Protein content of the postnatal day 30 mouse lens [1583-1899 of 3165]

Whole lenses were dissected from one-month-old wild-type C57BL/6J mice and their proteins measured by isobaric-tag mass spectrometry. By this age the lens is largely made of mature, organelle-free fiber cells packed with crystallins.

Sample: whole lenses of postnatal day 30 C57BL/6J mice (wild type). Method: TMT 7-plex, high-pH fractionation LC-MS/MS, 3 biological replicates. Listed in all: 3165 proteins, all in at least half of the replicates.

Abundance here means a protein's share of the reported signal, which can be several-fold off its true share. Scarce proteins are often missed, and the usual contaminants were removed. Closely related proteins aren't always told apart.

| Gene | Abundance (ppm) | Seen in |
| --- | --- | --- |
| Gtpbp1 | 5.2 | 3/3 |
| Acin1 | 5.2 | 3/3 |
| Sh3gl1 | 5.2 | 3/3 |
| Polr2b | 5.2 | 3/3 |
| Gna11/Gnaq | 5.2 | 3/3 |
| Nmt2/Nmt1 | 5.2 | 3/3 |
| Rdh11 | 5.2 | 3/3 |
| Fam98a | 5.2 | 3/3 |
| Mob1b | 5.1 | 3/3 |
| Prkcd | 5.1 | 3/3 |
| Zranb2 | 5.1 | 3/3 |
| Dlg1/Dlg4 | 5.1 | 3/3 |
| Cdk5rap3 | 5.1 | 3/3 |
| Washc5 | 5.1 | 3/3 |
| Ddah1 | 5.1 | 3/3 |
| Map2k4 | 5.1 | 3/3 |
| Fam98b/Fam98a | 5.1 | 3/3 |
| Gamt | 5.1 | 3/3 |
| Nampt | 5.1 | 3/3 |
| Snrpb2/Snrpa | 5 | 3/3 |
| Nfu1 | 5 | 3/3 |
| Atp6v0d1 | 5 | 3/3 |
| Atp6v1g1 | 5 | 3/3 |
| Comt | 5 | 3/3 |
| Clint1 | 5 | 3/3 |
| Mtor | 5 | 3/3 |
| Eif2b1 | 5 | 3/3 |
| Prkag2/Prkag1 | 5 | 3/3 |
| Spcs2 | 5 | 3/3 |
| Man2c1 | 5 | 3/3 |
| Clasp1 | 5 | 3/3 |
| Supt5h | 5 | 3/3 |
| Strn3 | 4.9 | 3/3 |
| Fam136a | 4.9 | 3/3 |
| Nras/Kras | 4.9 | 2/3 |
| Gmppb | 4.9 | 3/3 |
| Chmp1b1 | 4.9 | 3/3 |
| Dnajc24 | 4.9 | 3/3 |
| Atp6v1d | 4.9 | 3/3 |
| Trap1 | 4.9 | 3/3 |
| Mavs | 4.9 | 3/3 |
| Sf1 | 4.9 | 3/3 |
| Cnot1 | 4.9 | 3/3 |
| Lzic | 4.8 | 3/3 |
| Chmp3 | 4.8 | 3/3 |
| Glb1 | 4.8 | 3/3 |
| Ccar1 | 4.8 | 3/3 |
| Ado | 4.8 | 3/3 |
| Dctn5 | 4.8 | 3/3 |
| Psph | 4.8 | 3/3 |
| Nup155 | 4.8 | 3/3 |
| Sec16a | 4.8 | 3/3 |
| Tfam | 4.8 | 3/3 |
| Rab8a | 4.8 | 3/3 |
| Ppme1 | 4.8 | 3/3 |
| Git1 | 4.8 | 3/3 |
| Smc2 | 4.8 | 3/3 |
| Rock1 | 4.8 | 3/3 |
| Sumo1 | 4.8 | 3/3 |
| Smarca4 | 4.8 | 3/3 |
| Acadsb | 4.7 | 3/3 |
| Znf706 | 4.7 | 3/3 |
| Xpot | 4.7 | 3/3 |
| Top2b | 4.7 | 3/3 |
| Prpsap2 | 4.7 | 3/3 |
| Naa25 | 4.7 | 3/3 |
| Pdcd6 | 4.7 | 3/3 |
| Pdcd10 | 4.7 | 3/3 |
| Cisd3 | 4.7 | 3/3 |
| Nup50 | 4.7 | 3/3 |
| Efl1 | 4.7 | 3/3 |
| Jag1 | 4.7 | 3/3 |
| Fxr2 | 4.7 | 3/3 |
| Mtrex | 4.7 | 3/3 |
| Map2k2 | 4.7 | 3/3 |
| Faf1 | 4.7 | 3/3 |
| Npepl1 | 4.7 | 3/3 |
| Txnl4a | 4.7 | 3/3 |
| Osbpl11 | 4.7 | 3/3 |
| Stx12 | 4.7 | 3/3 |
| Mtdh | 4.6 | 3/3 |
| Aarsd1 | 4.6 | 3/3 |
| Cdc34/Ube2r2 | 4.6 | 3/3 |
| Msi2/Msi1 | 4.6 | 3/3 |
| Mvd | 4.6 | 3/3 |
| Tm9sf3 | 4.6 | 3/3 |
| Pde4d | 4.6 | 3/3 |
| Ncbp1 | 4.6 | 3/3 |
| Brox | 4.6 | 3/3 |
| Stk38 | 4.6 | 3/3 |
| Ddx39a | 4.6 | 3/3 |
| M6pr | 4.6 | 3/3 |
| Nek7 | 4.6 | 3/3 |
| Sfr1 | 4.6 | 3/3 |
| Fstl1 | 4.6 | 3/3 |
| Scamp3 | 4.5 | 3/3 |
| Tmem33 | 4.5 | 3/3 |
| Golga4 | 4.5 | 3/3 |
| Cpsf6 | 4.5 | 3/3 |
| Pin1 | 4.5 | 3/3 |
| Usp7 | 4.5 | 3/3 |
| Gmpr | 4.5 | 3/3 |
| Pelo | 4.5 | 3/3 |
| Ddx42 | 4.5 | 3/3 |
| Vps25 | 4.5 | 3/3 |
| Gmpr2/Gmpr | 4.5 | 3/3 |
| Fahd2a | 4.4 | 3/3 |
| Trmt112 | 4.4 | 3/3 |
| Ipo11 | 4.4 | 3/3 |
| Arih1 | 4.4 | 3/3 |
| Ptpn23 | 4.4 | 3/3 |
| Snrpg | 4.4 | 3/3 |
| Crocc | 4.4 | 3/3 |
| Nop58 | 4.4 | 3/3 |
| Emb | 4.4 | 3/3 |
| Eif2b4 | 4.4 | 3/3 |
| Ppp6r3 | 4.4 | 3/3 |
| Exoc4 | 4.4 | 3/3 |
| Kif3a | 4.4 | 3/3 |
| Tacc2 | 4.4 | 3/3 |
| Armc10 | 4.4 | 3/3 |
| Acyp1 | 4.4 | 3/3 |
| Denr | 4.4 | 3/3 |
| Nans | 4.4 | 3/3 |
| Lcp1 | 4.3 | 3/3 |
| Gmds | 4.3 | 3/3 |
| Hspa1b | 4.3 | 3/3 |
| Vta1 | 4.3 | 3/3 |
| Plin3 | 4.3 | 3/3 |
| Qki | 4.3 | 3/3 |
| Ppp1cb | 4.3 | 3/3 |
| Sart1/Sart3/Ube2l3 | 4.3 | 3/3 |
| Arl1 | 4.3 | 3/3 |
| Gna13/Gna11/Gnaq | 4.3 | 3/3 |
| Plpbp | 4.3 | 3/3 |
| Slc39a7 | 4.3 | 3/3 |
| Ubxn6 | 4.3 | 3/3 |
| Cstf1 | 4.3 | 3/3 |
| Ssr4 | 4.2 | 3/3 |
| Cdkn1c | 4.2 | 3/3 |
| Cfap36 | 4.2 | 3/3 |
| Lamp2 | 4.2 | 3/3 |
| Abcf3 | 4.2 | 3/3 |
| Myl6b/Myl6 | 4.2 | 2/3 |
| Apoe | 4.2 | 3/3 |
| Cdk4 | 4.2 | 3/3 |
| Srpk1 | 4.2 | 3/3 |
| Prrc1 | 4.2 | 3/3 |
| Srsf5 | 4.2 | 3/3 |
| Dusp3 | 4.2 | 3/3 |
| Mpi | 4.2 | 3/3 |
| Psmg1 | 4.2 | 3/3 |
| Plod1 | 4.1 | 3/3 |
| Atp13a1 | 4.1 | 3/3 |
| Trnt1 | 4.1 | 3/3 |
| Upp1 | 4.1 | 3/3 |
| Bax | 4.1 | 3/3 |
| Ctsb | 4.1 | 3/3 |
| Snap91/Picalm | 4.1 | 3/3 |
| FAM120A | 4.1 | 3/3 |
| Mta1 | 4.1 | 3/3 |
| Kif2a | 4.1 | 3/3 |
| Dnajc2 | 4 | 3/3 |
| Prkaa1/Prkaa2 | 4 | 3/3 |
| Prkab2 | 4 | 2/3 |
| Bag1 | 4 | 3/3 |
| Ppm1a | 4 | 3/3 |
| Fkbp2 | 4 | 3/3 |
| Cpq | 4 | 3/3 |
| Plod3 | 4 | 3/3 |
| Dhfr | 4 | 3/3 |
| Gale | 4 | 3/3 |
| Nt5c | 4 | 3/3 |
| Fkbp8 | 4 | 3/3 |
| Sel1l | 4 | 3/3 |
| Surf4 | 4 | 3/3 |
| Hsdl2 | 4 | 3/3 |
| Atg3 | 4 | 3/3 |
| Ech1 | 4 | 3/3 |
| Tpm1 | 3.9 | 3/3 |
| Ndufs3 | 3.9 | 3/3 |
| Nit1 | 3.9 | 3/3 |
| Pgp | 3.9 | 3/3 |
| Dhx36 | 3.9 | 3/3 |
| Acbd3 | 3.9 | 3/3 |
| Lsm12 | 3.9 | 3/3 |
| Ppp1r14b | 3.9 | 3/3 |
| Tm9sf2 | 3.9 | 3/3 |
| Hspa14 | 3.9 | 3/3 |
| Tbc1d17 | 3.9 | 3/3 |
| Bcar1 | 3.9 | 3/3 |
| Dnmt3a | 3.9 | 3/3 |
| Get4 | 3.9 | 3/3 |
| Elmo2 | 3.9 | 3/3 |
| Stxbp6 | 3.8 | 3/3 |
| Pbdc1 | 3.8 | 3/3 |
| Gak | 3.8 | 3/3 |
| Flot1 | 3.8 | 3/3 |
| Dpysl5 | 3.8 | 3/3 |
| Ube2z | 3.8 | 3/3 |
| Rab3a/Rab8b/Rab8a | 3.8 | 3/3 |
| Gga1 | 3.8 | 3/3 |
| Acot7 | 3.7 | 3/3 |
| Ralb/Rala | 3.7 | 2/3 |
| Gtf2f1 | 3.7 | 3/3 |
| Aagab | 3.7 | 3/3 |
| Casp3 | 3.7 | 3/3 |
| Ank3 | 3.7 | 3/3 |
| Mtx1 | 3.7 | 3/3 |
| Map2k6 | 3.7 | 3/3 |
| Nelfb | 3.7 | 3/3 |
| Dnajb6/Dnajb2 | 3.7 | 3/3 |
| Letm1 | 3.7 | 3/3 |
| Polb | 3.7 | 3/3 |
| Pspc1 | 3.7 | 3/3 |
| Arf6 | 3.7 | 3/3 |
| Rnf214/Tpm2/Tpm3/… | 3.7 | 3/3 |
| Celf2/Celf1 | 3.7 | 3/3 |
| Espn | 3.7 | 3/3 |
| Ap3d1 | 3.7 | 3/3 |
| Cpne1 | 3.7 | 3/3 |
| Ddi2 | 3.7 | 3/3 |
| U2af1 | 3.7 | 3/3 |
| Dkc1 | 3.6 | 3/3 |
| Babam1 | 3.6 | 3/3 |
| Cdc16 | 3.6 | 3/3 |
| Xrcc6 | 3.6 | 3/3 |
| Tial1 | 3.6 | 3/3 |
| Rab35 | 3.6 | 3/3 |
| Nrbp1 | 3.6 | 3/3 |
| Ufd1 | 3.6 | 3/3 |
| Mtmr7 | 3.6 | 3/3 |
| Pgam5 | 3.6 | 3/3 |
| Mtmr3 | 3.6 | 3/3 |
| RtcA | 3.6 | 3/3 |
| Gusb | 3.6 | 3/3 |
| Fabp3/Fabp7 | 3.6 | 3/3 |
| Cask | 3.6 | 3/3 |
| Vps45 | 3.6 | 3/3 |
| Chchd2 | 3.6 | 3/3 |
| Edc4 | 3.6 | 3/3 |
| Stoml2 | 3.6 | 3/3 |
| Ccdc43 | 3.6 | 3/3 |
| Cpd | 3.6 | 3/3 |
| Hnrnpul1 | 3.6 | 3/3 |
| Ap3m1 | 3.6 | 3/3 |
| Pxn | 3.6 | 3/3 |
| Timm44 | 3.6 | 3/3 |
| Ero1a | 3.5 | 3/3 |
| Arg1 | 3.5 | 2/3 |
| Snrpe | 3.5 | 3/3 |
| Ttc27 | 3.5 | 3/3 |
| Uqcrh | 3.5 | 3/3 |
| Gtf2a2 | 3.5 | 3/3 |
| Nup214 | 3.5 | 3/3 |
| Ppip5k2 | 3.5 | 3/3 |
| Ftl1 | 3.5 | 2/3 |
| Ankrd17 | 3.5 | 3/3 |
| Tmod3 | 3.5 | 3/3 |
| Sepsecs | 3.5 | 2/3 |
| Msto1 | 3.5 | 3/3 |
| Flii | 3.5 | 3/3 |
| Spg21 | 3.5 | 3/3 |
| Necap1 | 3.5 | 3/3 |
| Cul4b | 3.5 | 3/3 |
| Smap | 3.5 | 3/3 |
| Slc7a2 | 3.5 | 3/3 |
| Ssr2 | 3.4 | 3/3 |
| Hspa2 | 3.4 | 3/3 |
| Lama1 | 3.4 | 3/3 |
| Glrx5 | 3.4 | 3/3 |
| Itgb5 | 3.4 | 3/3 |
| Prxl2a | 3.4 | 3/3 |
| Naa35 | 3.4 | 3/3 |
| Macroh2a1 | 3.4 | 3/3 |
| Arl6ip5 | 3.4 | 3/3 |
| Tmed4 | 3.4 | 3/3 |
| Aacs | 3.4 | 3/3 |
| Cdh1 | 3.4 | 3/3 |
| Klc2 | 3.4 | 3/3 |
| Rae1 | 3.4 | 3/3 |
| Cstf3 | 3.4 | 3/3 |
| Gns | 3.4 | 3/3 |
| Rbm17 | 3.4 | 3/3 |
| Ndufa10 | 3.4 | 3/3 |
| Gfus | 3.4 | 3/3 |
| Smc4 | 3.4 | 3/3 |
| Wasf2 | 3.4 | 3/3 |
| Lsm2 | 3.4 | 3/3 |
| Iqgap2 | 3.4 | 3/3 |
| Hdgfl2 | 3.4 | 3/3 |
| Ctbp1 | 3.4 | 3/3 |
| Mapk8ip3 | 3.4 | 3/3 |
| Ahcyl2 | 3.4 | 2/3 |
| Triobp | 3.4 | 3/3 |
| Eefsec | 3.4 | 3/3 |
| Larp4b | 3.4 | 3/3 |
| Serpina1a/Serpina1b/Serpina1e | 3.3 | 3/3 |
| Emc8 | 3.3 | 3/3 |
| Hars2/Hars1 | 3.3 | 2/3 |
| Tbcc | 3.3 | 3/3 |
| Iars2 | 3.3 | 3/3 |
| Lbr | 3.3 | 3/3 |
| Stxbp3 | 3.3 | 3/3 |
| Tmem167a | 3.3 | 2/3 |
| Kdm1a | 3.3 | 3/3 |
| Sirt2 | 3.3 | 3/3 |
| Opa1 | 3.3 | 3/3 |
| Stxbp1 | 3.3 | 3/3 |
| Rsl1d1 | 3.3 | 3/3 |
| Adpgk | 3.3 | 3/3 |
| Cherp | 3.3 | 3/3 |
| Supt6h | 3.3 | 3/3 |
| Anxa4 | 3.3 | 3/3 |
| Flad1 | 3.3 | 3/3 |
| Glmn | 3.2 | 3/3 |
| Arl6ip1 | 3.2 | 3/3 |